== RPS3A (Small ribosomal subunit protein uS3z) in Arabidopsis thaliana ==

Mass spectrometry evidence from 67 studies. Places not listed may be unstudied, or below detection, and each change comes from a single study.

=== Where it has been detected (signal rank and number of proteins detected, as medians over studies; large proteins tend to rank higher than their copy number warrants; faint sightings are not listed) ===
root [#74 of 5700 (6 studies, 11 to 710)]
cell suspension culture [#140 of 4800 (1 study)]
cultured cells [#160 of 3500 (3 studies, 50 to 520)]
rosette [#160 of 3100 (4 studies, 82 to 760)]
seed [#200 of 4600 (2 studies, 130 to 270)]
embryo [#130 of 1900 (1 study)]
shoot [#270 of 4400 (5 studies, 64 to 680)]
dry seed [#220 of 2800 (1 study)]
seedling (Arabidopsis thaliana with Actinacidiphila cocklensis) [#240 of 2400 (1 study)]
seedling (Arabidopsis thaliana with Actinacidiphila bryophytorum) [#240 of 2400 (1 study)]
seedling [#340 of 3900 (18 studies, middle half 240 to 880)]
leaf [#540 of 2700 (12 studies, middle half 280 to 1100)]
whole plant [#850 of 4600 (5 studies, 140 to 1700)]
mature pollen [#910 of 3700 (1 study)]

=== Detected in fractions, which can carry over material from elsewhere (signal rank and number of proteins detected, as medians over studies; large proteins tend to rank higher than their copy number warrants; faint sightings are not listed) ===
cultured cells, clathrin-coated vesicles [#60 of 3400 (1 study)]
seed, monosomes [#250 of 6300 (1 study)]
root, plasma membrane [#300 of 4800 (1 study)]
seed, polysomes [#340 of 5300 (1 study)]
leaf, cell wall [#250 of 2300 (1 study)]
leaf, thylakoid membranes [#240 of 2000 (1 study)]
leaf, Golgi apparatus [#200 of 730 (1 study)]
cell suspension culture, soluble fraction [#890 of 6000 (1 study)]
leaf, membranes [#660 of 2600 (1 study)]
inflorescence, nuclei-enriched extract [#730 of 3200 (1 study)]

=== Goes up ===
phosphate vs phosphate-starved — Arabidopsis thaliana suspension cell cultures — 1.6x (n=4)
G. diazotrophicus PAL5 volatiles (21 days) vs no volatiles — roots of Arabidopsis thaliana seedlings — 2.6x (n=3)
26 h vs 6 h after imbibition — seeds of Arabidopsis thaliana Col-0 — 1.6x (n=3)
48 h phosphate resupply vs continued phosphate starvation — shoots of Arabidopsis thaliana seedlings — 1.9x (n=4)

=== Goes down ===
Cvi-0 vs Col-0, imbibed seeds, monosomal fraction — seeds of Arabidopsis thaliana accession Cvi-0 vs seeds of Arabidopsis thaliana accession Col-0 — 3.8x (n=3)

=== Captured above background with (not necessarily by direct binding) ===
UV crosslinked vs non-crosslinked oligo(dT) capture — oligo(dT) RNA interactome capture pull-downs from leaves of mature Arabidopsis thaliana Col-0 plants — quantified only in UV crosslinked (n=4)
YFP-RH3 pull-down vs untransformed control, Pst DC3000 hrcC- inoculated — anti-GFP pull-downs from leaves of adult Arabidopsis thaliana plants inoculated with Pseudomonas syringae pv. tomato DC3000 hrcC- — 4.2x (n=3)
YFP-RH3 pull-down vs untransformed control, Pst DC3000 (HopZ1a) inoculated — anti-GFP pull-downs from leaves of adult Arabidopsis thaliana plants inoculated with Pseudomonas syringae pv. tomato DC3000 (HopZ1a) — 3.8x (n=3)
AP-3β-GFP pull-down vs GFP alone — anti-GFP pull-downs from 7-day-old Arabidopsis thaliana seedlings expressing AP-3β-GFP vs anti-GFP pull-downs from 7-day-old Arabidopsis thaliana seedlings expressing GFP — 3.1x (n=2)
TML-GFP pull-down vs Col-0 control pull-down — anti-GFP pull-downs from 5-day-old Arabidopsis thaliana seedlings — 3.6x (n=3)